# Proteins co-purifying with GFP-tagged SEC22B from human umbilical vein endothelial cells [1-178 of 712]

SEC22B is a SNARE protein that drives membrane fusion between the endoplasmic reticulum and the Golgi, and in endothelial cells it influences how long Weibel-Palade bodies, the storage organelles for von Willebrand factor, become. Human umbilical vein endothelial cells were transduced with lentivirus to express either mEGFP-tagged SEC22B or mEGFP alone. Detergent lysates were captured on GFP-nanobody beads, and the bound proteins were compared between the SEC22B and GFP-only pull-downs.

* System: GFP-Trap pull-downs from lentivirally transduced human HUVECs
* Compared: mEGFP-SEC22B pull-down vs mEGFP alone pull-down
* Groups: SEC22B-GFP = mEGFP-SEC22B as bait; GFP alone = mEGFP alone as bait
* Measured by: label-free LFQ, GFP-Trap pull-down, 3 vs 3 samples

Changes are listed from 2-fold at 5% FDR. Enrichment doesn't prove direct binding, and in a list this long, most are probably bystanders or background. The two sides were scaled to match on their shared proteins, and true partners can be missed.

Of 2347 proteins tested, 712 were enriched.

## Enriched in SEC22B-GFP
symbol,factor,same_direction_in
SEC22B,580×,3/3
ATP2B4,470×,3/3
CHCHD3,180×,3/3
ITGA6,110×,3/3
NBAS,97×,3/3
STX18,91×,3/3
SCFD2,75×,3/3
ATP1A1,74×,3/3
BNIP1,70×,3/3
PLXND1,63×,3/3
NDUFA8,63×,3/3
ABCD3,51×,3/3
TBC1D9B,48×,3/3
ATP13A1,44×,3/3
ITGB1,43×,3/3
DNAJB14,40×,3/3
ABHD12,39×,3/3
ATP2A2,38×,3/3
SLC38A10,35×,3/3
RMDN3,35×,3/3
AFG3L2,35×,3/3
UFL1,32×,3/3
CYRIA,31×,3/3
SLC39A7,28×,3/3
NDUFS4,28×,3/3
ARFGEF2,27×,3/3
NDUFV2,25×,3/3
CAV1,25×,3/3
PREB,25×,3/3
DPY19L1,25×,3/3
NDUFS5,24×,3/3
NDUFV1,24×,3/3
STX12,24×,3/3
ZW10,24×,3/3
ARMC10,23×,3/3
MTARC2,23×,3/3
CHP1,23×,3/3
BCS1L,23×,3/3
VTI1B,23×,3/3
GGCX,21×,3/3
ATP2C1,19×,3/3
ANO10,19×,3/3
CLN6,19×,3/3
LMAN2,18×,3/3
TMEM165,18×,3/3
SCD5,17×,3/3
TRAM1,17×,3/3
SOAT1,17×,3/3
WFS1,17×,3/3
BCAP29,16×,3/3
LEMD3,16×,3/3
CLPTM1,16×,3/3
LBR,16×,3/3
LEMD2,16×,3/3
GALNT1,16×,3/3
STOML2,15×,3/3
NDUFS1,15×,3/3
NDUFA12,15×,3/3
PHB1,15×,3/3
VPS45,14×,3/3
NDUFA7,14×,3/3
STING1,14×,3/3
ASPH,14×,3/3
LMF2,13×,3/3
TMED9,13×,3/3
NDUFS6,13×,3/3
DAB2IP,13×,3/3
GOLIM4,13×,3/3
BCAP31,12×,3/3
SLC16A3,12×,3/3
COG1,12×,3/3
SCAMP4,12×,3/3
LETM1,12×,3/3
DNAJC11,12×,3/3
YIF1B,12×,3/3
BLTP2,12×,3/3
CD93,11×,3/3
ADAM9,11×,3/3
EIF2B3,11×,3/3
FAF2,11×,3/3
ADGRG6,11×,3/3
YME1L1,11×,3/3
GJA5,11×,3/3
GJA1,11×,3/3
STX4,11×,3/3
TMED10,11×,3/3
SLC27A4,11×,3/3
MAOA,11×,3/3
PTTG1IP,11×,3/3

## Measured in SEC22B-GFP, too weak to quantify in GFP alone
gene,replicates_detected
PCDH1,3/3
SNAP29,3/3
TM9SF4,3/3
SPNS1,3/3
RINT1,3/3
NAPA,3/3
TMX1,3/3
ATP2B1,3/3
NDUFB5,3/3
UBAC2,3/3
NDUFB8,3/3
TRAM2,3/3
CMTM6,3/3
STX8,3/3
SSR4,3/3
TAP1,3/3
RHBDF2,3/3
PKD2,3/3
SLC1A5,3/3
TMED2,3/3
TREX1,3/3
CHCHD6,3/3
TM9SF2,3/3
PIGG,3/3
PLPP3,3/3
ABCC1,3/3
ST6GALNAC3,3/3
SLC1A1,3/3
HMOX2,3/3
ATP11C,3/3
ABCD1,3/3
TIMMDC1,3/3
PTDSS2,3/3
BSG,3/3
SLC30A7,3/3
GALNT7,3/3
GPAT3,3/3
CCNYL1,3/3
TCIRG1,3/3
GPRC5B,3/3
GPR180,3/3
RHBDF1,3/3
TAPT1,3/3
F2R,3/3
CANT1,3/3
RNF126,3/3
SELENON,3/3
SPARC,3/3
SPCS1,3/3
PIP4P1,3/3
GPR89B/GPR89A,3/3
LNPK,3/3
PTK7,3/3
SNAP23,3/3
UBE2G2,3/3
ERLIN1,3/3
TMEM87B,3/3
B3GAT3,3/3
SLC30A5,3/3
NAPG,3/3
MGARP,3/3
RNF121,3/3
JAG1,3/3
PNKD,3/3
ABCA3,3/3
CLCN3,3/3
PIEZO1,3/3
ROBO4,3/3
RCN1,3/3
TMEM161A,3/3
TMED4,3/3
TTYH3,3/3
TMEM192,3/3
PIGQ,3/3
ATP5F1D,3/3
IGF2R,3/3
ABCC4,3/3
TUBA4A,3/3
CDKAL1,3/3
VTI1A,3/3
BAD,3/3
EFNB1,3/3
DOCK1,3/3
MT-CO2,3/3
USP30,3/3
ATRIP,3/3
VAMP4,3/3
TMEM245,3/3
ASPHD2,3/3

Besides the bait, the enriched proteins include the ER SNARE syntaxin-18, BNIP1 (SEC20) and the tethering factors NBAS and RINT1, which belong to the syntaxin-18 fusion machinery that works with SEC22B. SCFD2, UFL1, SNAP29 and alpha-SNAP are also enriched. Many abundant membrane proteins such as plasma membrane calcium and sodium pumps, integrins and respiratory complex I subunits are also enriched. With a transmembrane bait extracted in detergent, these may co-purify through shared membrane fragments and need not bind SEC22B directly. The three replicates per condition are separate wells transduced from the same endothelial cell culture, not cells from different donors.